**Cst3 Cystatin-C in Rattus norvegicus**

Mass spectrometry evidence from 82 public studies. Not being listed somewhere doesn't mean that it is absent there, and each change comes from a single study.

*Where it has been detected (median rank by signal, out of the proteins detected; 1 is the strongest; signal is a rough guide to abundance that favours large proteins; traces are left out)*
cerebrospinal fluid [#10 of 730 (2 studies, 8 to 13)]
urine [#49 of 1900 (1 study)]
bronchoalveolar lavage fluid [#80 of 470 (1 study)]
cerebral cortex [#410 of 3900 (1 study)]
cultured neuronal cells [#810 of 6300 (1 study)]
kidney [#700 of 4000 (6 studies, 590 to 1200)]
spinal cord [#800 of 4900 (5 studies, 10 to 1100)]
brain [#720 of 2800 (7 studies, 550 to 1300)]
medial amygdala [#920 of 4500 (1 study)]
visual cortex [#620 of 1900 (1 study)]
trigeminal ganglion [#980 of 4800 (1 study)]
periodontal ligament [#360 of 600 (1 study)]
bone marrow mesenchymal stromal cells [#1300 of 7300 (1 study)]
hippocampus [#990 of 4200 (10 studies, middle half 690 to 1400)]
kidney tubules [#1200 of 5900 (1 study)]
neocortex [#900 of 3300 (1 study)]
spinal dorsal horn [#670 of 1700 (1 study)]
cochlea [#740 of 2000 (1 study)]
frontal cortex [#1300 of 5800 (2 studies, 1000 to 1600)]
lateral septum [#1000 of 3800 (1 study)]
neurointermediate lobe of pituitary [#1500 of 7400 (2 studies)]
lung [#1300 of 5100 (3 studies, 1200 to 1400)]
cerebellum molecular layer [#1300 of 5100 (1 study)]
glomerulus [#1500 of 6200 (1 study)]
right atrium [#1500 of 5700 (1 study)]
left atrium [#1600 of 5600 (1 study)]
nucleus accumbens [#1700 of 5900 (2 studies)]
oligodendrocyte precursor cells [#1400 of 3400 (1 study)]
heart left ventricle [#1400 of 3300 (4 studies, 1200 to 2400)]
spleen [#1300 of 2600 (1 study)]
medial prefrontal cortex [#1700 of 4500 (1 study)]
testis [#1400 of 3000 (4 studies, 1200 to 1800)]
cerebellar white matter [#1800 of 4900 (1 study)]
skeletal muscle [#1600 of 3400 (1 study)]
heart [#2000 of 4500 (6 studies, 1200 to 3100)]
thymus [#1800 of 3800 (1 study)]
right ventricle [#2200 of 5300 (1 study)]
left ventricle [#2200 of 5400 (1 study)]
primitive heart tube [#2600 of 7100 (1 study)]
atrial cardiomyocytes [#2300 of 4400 (1 study)]
PC12 cells [#2100 of 3600 (3 studies, 1200 to 2700)]
cardiomyocytes [#2500 of 4700 (2 studies, 2300 to 2700)]
INS-1 832/13 cells [#2200 of 3200 (1 study)]
spermatids [#2500 of 4200 (1 study)]
spermatocytes [#2600 of 4300 (1 study)]
Sertoli cells [#2700 of 4400 (1 study)]
submandibular gland [#2900 of 4700 (1 study)]
cortical neurons [#2900 of 4700 (1 study)]
heart primordium [#3600 of 7200 (1 study)]
INS-1E cells [#4400 of 10000 (1 study)]
liver [#3600 of 5900 (2 studies, 3000 to 4100)]

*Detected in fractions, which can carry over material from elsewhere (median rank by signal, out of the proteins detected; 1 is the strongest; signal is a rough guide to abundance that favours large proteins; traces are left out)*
cultured neuronal cells, culture medium [#40 of 2900 (1 study)]
PC12 cells, culture medium [#71 of 1600 (2 studies, 57 to 85)]
C6 cells, culture medium [#50 of 630 (1 study)]
NR8383 macrophages, culture medium [#90 of 540 (1 study)]
NR8383 cells, culture medium [#88 of 450 (1 study)]
kidney, mitochondria [#230 of 810 (1 study)]
brain, synaptic vesicles [#590 of 3200 (1 study)]
striatum, membranes [#720 of 2400 (1 study)]
frontal cortex, synaptosomes [#1500 of 6700 (1 study)]

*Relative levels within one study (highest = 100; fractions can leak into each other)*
brain 100, kidney 57, testis 22, lung 19, down to skeletal muscle 7
kidney 100, lung 29, testis 26, skeletal muscle 20
tumor cell spheroids 100, microvascular fragment spheroids 91, angiotumoroids 36
fractions of INS-1E cells: membranes 100, whole 52, nucleus 40, cytoplasm 11

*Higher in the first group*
hypoxia-ischemia with placebo vs sham surgery — right brain hemisphere of postnatal day 7 Wistar rat pups — 1.8x (n=12)
MCAO with 7 days reperfusion vs sham — right cerebral cortex of adult rats — 3.6x (n=4)
MCAO with 14 days reperfusion vs sham — right cerebral cortex of adult rats — 2.9x (n=4)
NHE6 knockout vs wild type — hippocampus of young (1.5-month-old) male rats — 1.8x (n=7)
NHE6 knockout vs wild type — hippocampus of 8.5-month-old male rats — 1.7x (n=7)
3 days of differentiation vs undifferentiated myoblasts — membrane-enriched fraction of rat L6 myoblast cell line differentiated into myotubes — 1.6x (n=3)
7-day myotubes vs undifferentiated myoblasts — membrane-enriched fraction of rat L6 myoblast cell line differentiated into myotubes — 2.4x (n=3)
VAMP7 knockout vs wild type — secreted proteins in the culture medium of rat PC12 cells — 3.6x (n=3)

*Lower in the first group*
angiotumoroid (tumor cells plus microvascular fragments) vs tumor cell spheroid — angiotumoroids of primary rat breast tumor cells co-cultured with adipose-derived microvascular fragments in low-attachment culture vs spheroids of primary rat breast tumor cells grown in low-attachment culture — 2.8x (n=4)
angiotumoroid (tumor cells plus microvascular fragments) vs microvascular fragment spheroid — angiotumoroids of primary rat breast tumor cells co-cultured with adipose-derived microvascular fragments in low-attachment culture vs spheroids of rat adipose-derived microvascular fragments grown in low-attachment culture — 2.4x (n=4)
0.5 mg/m3 NM-403 MWCNT inhalation vs unexposed, 3 days after exposure — bronchoalveolar lavage fluid of adult female Sprague Dawley rats — 8.4x (n=3)
1.5 mg/m3 NM-403 MWCNT inhalation vs unexposed, 3 days after exposure — bronchoalveolar lavage fluid of adult female Sprague Dawley rats — 4.4x (n=3)
doxorubicin vs saline — hearts of young Sprague-Dawley rats, males and females pooled — 1.7x (n=6)
thapsigargin 200 nM (16 h) vs untreated — rat INS-1E insulinoma cells — 1.4x (n=2)
thapsigargin 200 nM (24 h) vs untreated — rat INS-1E insulinoma cells — 1.4x (n=2)
Tbx18 transduction vs GFP transduction — neonatal rat ventricular myocytes in culture — 1.3x (n=5)
iE-DAP with CDX vs iE-DAP alone — rat alveolar macrophage NR8383 cells — 2x (n=4)

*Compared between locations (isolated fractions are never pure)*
synaptic vesicle fraction vs synaptosome fraction — Rattus norvegicus brain — 8.3x lower (n=3)
brain vs liver — Rattus norvegicus — quantified only in brain (n=3)
defect callus with scaffold vs contralateral bone, diabetic rats, 21 days — femoral bone tissue of rats — 1.7x higher (n=4)
cytoplasm vs total lysate — Rattus norvegicus INS-1E cells — 5.7x lower (n=3)
kidney vs lung — Rattus norvegicus — 3.1x higher (n=8, technical repeats)
kidney vs liver — Rattus norvegicus — quantified only in kidney (n=3)
left atrium vs left ventricle — heart tissue of rats — 1.6x higher (n=3)
liver vs brain — Rattus norvegicus — quantified only in brain (n=8, technical repeats)
lung vs kidney — Rattus norvegicus — 3.5x lower (n=4)
right atrium vs right ventricle — heart tissue of rats — 1.9x higher (n=3)
skeletal muscle vs heart — Rattus norvegicus — 2.1x lower (n=8, technical repeats)
leg muscle vs kidney — Rattus norvegicus — 4.3x lower (n=4)
testis vs liver, both fresh frozen — Rattus norvegicus — quantified only in testis frozen (n=4)
testis vs kidney — Rattus norvegicus — 3.6x lower (n=4)